## SCO7072 (DhaL domain-containing protein), Streptomyces coelicolor

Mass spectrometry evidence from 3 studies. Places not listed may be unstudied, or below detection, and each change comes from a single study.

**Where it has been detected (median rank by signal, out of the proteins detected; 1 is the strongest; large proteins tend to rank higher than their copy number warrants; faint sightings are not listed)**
cultured cells | rank 760 of 2000 (3 studies, 480 to 890)

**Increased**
atrA overexpression vs empty vector, both in scbA deletion strain, 27 h, in Streptomyces coelicolor A3(2) scbA deletion strains grown on solid 79NG medium: 1.6-fold (n=3)

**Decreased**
strain 2H1I vs wild type, in Streptomyces coelicolor colonies grown on SFM agar: quantified only in Wild type (n=3)
strain 8H1B vs wild type, in Streptomyces coelicolor colonies grown on SFM agar: 2-fold (n=3)
strain 9H1B vs wild type, in Streptomyces coelicolor colonies grown on SFM agar: 1.9-fold (n=3)